Proteins in the nuclear fraction of Sindbis virus-infected cultured human cells (1 to 304 of 2133)

Cultured human cells were infected with Sindbis virus, an alphavirus that replicates in the cytoplasm. The cells were fractionated to separate nuclei from cytoplasm, and proteins were measured by label-free mass spectrometry. This page covers host proteins in the nuclear fraction of infected cells. The study examined whether nuclear RNA-binding proteins leave the nucleus during infection.

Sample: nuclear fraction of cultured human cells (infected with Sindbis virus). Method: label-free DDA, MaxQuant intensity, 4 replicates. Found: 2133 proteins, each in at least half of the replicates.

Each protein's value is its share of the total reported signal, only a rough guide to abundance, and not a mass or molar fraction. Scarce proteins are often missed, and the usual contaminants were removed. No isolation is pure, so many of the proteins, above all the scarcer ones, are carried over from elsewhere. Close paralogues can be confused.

Gene	Amount (ppm)
H4C1	98000
VIM	52000
H2BC13/H2BC14/H2BC15/…	39000
ACTB	36000
H2AC14/H2AC12/H2AJ/…	35000
H3C15/H3-3A/H3C1/…	26000
H1-4	24000
HNRNPA1/HNRNPA1L2	22000
HNRNPA2B1	18000
NPM1	16000
PARP1	16000
HNRNPC	15000
HNRNPU	10000
NONO	9800
DHX9	9600
HNRNPL	9300
LMNB1	8700
HNRNPK	8100
SFPQ	7700
DDX21	7400
HNRNPH1	7300
HNRNPA3	6100
HSPA1B/HSPA1A	5500
SPTAN1	5300
NCL	5200
DDX17	5000
ILF3	4900
MATR3	4800
HNRNPM	4800
RBMX	4600
HSPA8	4600
SPTBN1	4600
DDX39A	4500
H1-2	4400
MKI67	4300
HMGN3	3900
ACTN4	3800
MACROH2A1	3700
H2BC21/H2BC3/H2BC17/…	3300
SYNCRIP	3000
ANXA6	3000
KRT8	2900
HNRNPD	2900
TOP1	2900
DDX5	2800
ILF2	2800
LMNA	2700
HNRNPR	2700
SRSF1	2700
YBX1	2700
PABPC1	2600
PRPF8	2600
MCM3	2600
FUS	2600
EEF1A1/EEF1A1P5	2600
SRSF3	2600
BCLAF1	2500
H2AZ2/H2AZ1	2500
SNRNP200	2500
SAFB	2500
FBL	2500
TOP2A	2500
HNRNPAB	2400
ALYREF	2300
HNRNPA0	2300
TPR	2200
ALDH18A1	2200
SRSF7	2100
RBM14	2100
RANBP2	2000
LMNB2	2000
NOP58	2000
HNRNPF	1900
SF3B1	1900
RPLP2	1900
MDC1	1800
HNRNPH3	1800
SRSF9	1800
SMC1A	1800
EIF4A1	1800
RPS27A/UBA52/UBB/…	1800
EPPK1	1700
RPS3	1700
DDX54	1700
ELAVL1	1700
NOP56	1700
DDX3X/DDX3Y	1700
PTBP1	1700
RCC1	1700
PRKDC	1700
RPLP0/RPLP0P6	1700
THRAP3	1600
NUMA1	1600
NOP2	1600
EFTUD2	1600
RPL4	1600
YBX3	1600
SF3B2	1500
CBX3	1500
DDX39B	1500
SF3B3	1500
ANXA2/ANXA2P2	1500
SNRNP70	1500
PA2G4	1500
DEK	1400
RPSA	1400
SMARCA5	1400
CLTC	1400
RACK1	1400
KRT18	1400
ERH	1400
ADAR	1300
PPIB	1300
HSP90AA1	1300
SRRM2	1300
RPL5	1300
TUBA1B/TUBA4A	1300
PSIP1	1300
RPL7	1300
EIF4A3	1300
XRCC6	1300
U2SURP	1200
SNRPD2	1200
TCP1	1200
EEF2	1200
IGF2BP1	1200
ATAD3A	1200
NOLC1	1200
TCOF1	1200
SRSF2	1200
SNRPA	1200
KPNB1	1100
RPL7A	1100
G3BP1	1100
PRPF19	1100
RPS3A	1100
RPL10A	1100
VDAC1	1100
SF3A1	1100
DBN1	1100
KHDRBS1	1100
ACIN1	1100
RAN	1100
PLEC	1100
RALY	1100
FLNA	1000
AHNAK	1000
MCM5	1000
HNRNPDL	1000
SRSF6	1000
HMGA1	990
CHD4	990
MDN1	980
RPS9	970
YWHAE	960
RPS18	960
TRA2B	960
RBBP4	950
SNRPD1	940
CPNE3	930
SARNP	930
NUP93	920
PPIA	920
RPL23A	910
SNRPB/SNRPN	900
EIF3A	890
U2AF2	890
RPS14	890
LIMA1	870
MYBBP1A	870
RPS2	870
RUVBL1	860
RPL3	850
RRP1B	850
RPL22	840
RPL18	840
CDC5L	840
SMC3	830
DDX18	830
GTF2I	830
DSP	830
PDCD11	830
MCM4	820
PRPF6	820
MCM2	820
TUBB4B	820
PABPC4	820
DHX15	820
RPL6	810
RANGAP1	810
TFAM	810
RPL23	800
MCM7	800
RPL13	790
RUVBL2	790
RPS4X	780
RPL27	780
RPL11	780
XRCC5	770
ZNF326	760
RPL15	750
NUP205	750
SERBP1	750
RPL12	740
EIF4G1	730
C1QBP	710
RPS16	710
RPS19	710
RPS13	710
HSPD1	710
NAT10	700
TMPO	700
RBM39	690
FTSJ3	690
RPS8	690
SNRPD3	690
BASP1	680
SF3A3	670
MCM6	670
DDX23	670
DKC1	670
H1-10	660
HSP90AB1	660
RPS25	660
RAD50	660
NUP98	650
TOP2B	640
UBTF	640
CCAR1	640
GTPBP4	640
RPL21	630
SON	620
RPL31	620
KRT19	620
SNRPA1	610
RSL1D1	610
NUP133	610
CAPRIN1	610
SNU13	600
CFL1	600
RPL17	600
CENPV	590
RNPS1	590
EIF3B	580
PCBP2	580
BAZ1B	570
EBNA1BP2	570
TCERG1	570
PNN	560
PUF60	560
EPB41L2	560
NUP107	560
DDX42	550
RPS20	550
NUP214	550
RBM25	550
SRRM1	550
VDAC2	550
RPS6	540
NOC2L	540
MYH10	540
RBM4	530
XRN2	530
CORO1C	530
RPS10/RPS10P5	530
DPYSL5	520
HNRNPUL2	520
SRRT	520
RIF1	510
DDX46	500
EIF3C/EIF3CL	500
NKRF	500
LIG3	500
RBM8A	500
WDR36	500
DDB1	500
RBM10	490
TRIM28	490
KPNA2	480
SUPT16H	480
WDR3	480
NUP153	480
RPL26	470
NUP155	470
HP1BP3	470
RPS11	470
LYAR	470
IRS4	460
NUDT21	460
PRPF40A	460
SSBP1	460
NOC3L	460
TBL3	460
EIF3L	450
SUMO2	450
HEATR1	440
RFC2	440
THOC1	440
SAFB2	440
RPL8	430
GNAS	430
RPL9	430
EIF3E	430
LUC7L3	430

Histones, hnRNPs, lamins and nucleolar and splicing proteins make up most of the top of the list, consistent with a nuclear extract. Vimentin, actin, spectrins and keratin 8 are also prominent, reflecting the cytoskeleton that co-sediments with nuclei.